Urinary metabolites of Sprague-Dawley rats on a low-salt diet (HILIC LC-MS, negative mode)

Overnight urine was collected from adult Sprague-Dawley rats kept on a 0.4% NaCl diet after surgical implantation of a renal blood flow probe and vascular catheters. Polar metabolites were extracted with cold methanol, acetonitrile and water and separated by hydrophilic interaction chromatography before negative-mode electrospray mass spectrometry.

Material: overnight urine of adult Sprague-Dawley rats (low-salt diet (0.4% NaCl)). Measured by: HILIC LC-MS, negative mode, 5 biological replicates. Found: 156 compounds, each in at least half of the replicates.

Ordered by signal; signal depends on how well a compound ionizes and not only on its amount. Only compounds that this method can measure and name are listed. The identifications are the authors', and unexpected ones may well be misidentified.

- 4-Acetamidobenzoic acid
- 4-Hydroxy-2-oxoheptanedioic acid
- Mesaconic acid
- p-Cresol sulfate
- Phenylacetylglycine
- Hexose
- Methylmalonic acid
- Ethylmalonic acid
- N-(4-Hydroxybutanoyl)glycine
- Ureidoacrylic acid
- Uracil
- Itaconic acid
- 5-Hydantoinpropionic acid
- N-Lactoylglycine
- Isobutyric acid
- Sulfosalicylic acid
- 4-Hydroxybenzenesulfonic acid
- Benzoic acid
- 9-Oxononanoic acid
- Methylsuccinic acid
- 4-Coumaric acid sulfate
- 4-Oxoproline
- Pantothenic acid
- N-Acetylnorvaline
- 3-Phenyllactic acid
- 3-Hydroxyheptanoic acid
- Cyclohexanecarboxylic acid
- 3-Hydroxyvaleric acid
- N-Acetylaminohexanoic acid
- Ferulic acid 4-sulfate
- Tartaric acid
- 2-Oxoglutaric acid
- Sucrose
- Salicylic acid
- Erythritol
- Mevalonic acid
- Nicotinuric acid
- Succinic acid
- 6-Hydroxycaproic acid
- Levulinic acid
- N-Acetylmethionine
- Anthranilic acid
- Pimelic acid
- 3-Methoxy-4-hydroxyphenylglycol sulfate
- 2-Hydroxyhippuric acid
- Ascorbic acid
- Pyruvic acid
- Aceglutamide
- Gluconolactone
- Pyrogallol-2-O-sulphate
- Guaiacol sulfate
- Arabitol
- Suberic acid
- 7-Oxoheptanoic acid
- 3-Heptenoylglycine
- Crotonic acid
- FA 18:2
- Acetanilide
- Orotic acid
- Pipecolic acid
- Azelaic acid
- Gentisic acid
- Octenedioic acid
- 3-Methylazelaic acid
- 2-Deoxypentitol
- Phenylalanine
- cis-4-Decenedioic acid
- Fumaric acid
- 4-Hydroxyphenylglyoxylic acid
- 5-Aminovaleric acid
- Hexitol
- Glucosone
- (5-Benzyl-3,6-dioxo-2-piperazinyl)acetic acid
- 6-Oxohexanoic acid
- 10-Hydroxy-2-decenoic acid
- 3-Butene-1,2,3-tricarboxylic acid
- Citraconic acid
- 4-Hydroxymethylbenzoic acid
- Agrocybin
- 5-Hydroxyvalproic acid
- Deoxypentose
- 4-Indolecarbaldehyde
- 8-Amino-7-oxononanoic acid
- 2H-1,4-Benzoxazin-3(4H)-one
- Oleic acid
- p-Cresol
- Urocanic acid
- Xylonolactone
- 2-Oxoglutaramic acid
- 3-Phenoxypropionic acid
- Nicotinic acid
- 3,4-Dihydroxyphenylglycol sulfate
- 3-Isopropenylpentanedioic acid
- N-(1H-Pyrrol-2-ylcarbonyl)glycine
- Caffeic acid
- Adipic acid
- Xylenesulfonic acid
- 3-Methylsalicylic acid
- Tauropine
- 4-Ethyl-2,6-dihydroxyphenyl sulfate
- 3-Methylglutaric acid
- Acetylhistamine
- 4-Ethylphenylsulfonic acid
- 10-Oxo-8-decenoic acid
- Acetopyruvic acid
- Isovalerylglutamic acid
- Phenylacetylglutamine
- 3-Methylsuberic acid
- 3-Hydroxybenzoic acid
- 8-Hydroxyoctanoic acid
- Dodecanedioic acid
- 3,4-Dihydroxyphenylacetic acid
- Valyl-hydroxyproline
- Asn-Val
- 6-Acetamido-2-oxohexanoic acid
- Hexanoylglycine
- 3-Oxooctanoic acid
- Myristyl sulfate
- 5-Nitrilonorvaline
- Oxalosuccinic acid
- 4-Sulfobenzoic acid
- 2-Naphthalenesulfonic acid
- 2-Oxobutyric acid
- 4-Acetamidobutyric acid
- 2,2-Bis(hydroxymethyl)propionic acid
- 6-Deoxy-3-O-methyl-beta-D-galactopyranose
- KDN
- Alanyl-glutamine
- N-Undecanoylglycine
- 10-Oxodecanoic acid
- 1-Thio-beta-D-glucopyranose
- 2-Methylbenzoic acid
- Pyridoxine
- 2-Oxoadipic acid
- 3-Hydroxysebacic acid
- 2-Hydroxybenzyl alcohol
- Methyl O-sulfo-tyrosinate
- N-Acetylarginine
- 9,12,13-Trihydroxy-15-octadecenoic acid
- Acrylic acid
- 1-(3-Furyl)-1,4-pentanediol
- 3-Hydroxynonanoic acid
- Gly-His
- Indole-3-carboxylic acid-O-sulfate
- Phenol
- 6-Methylindole
- 13-HODE
- 9-HpODE
- N-8-Nonenoylglycine
- Arachidonic acid
- Licodione
- 13,14-Dihydro-15-keto-PGJ2
- 13-HOTrE
- Tyramine sulfate
- Biotin
- Histidyl-aspartic acid

Small organic acids and conjugates of gut microbial origin dominate, including p-cresol sulfate and phenylacetylglycine, alongside short branched dicarboxylic acids such as methylmalonic and ethylmalonic acid. Identifications come from automated database matching and are putative.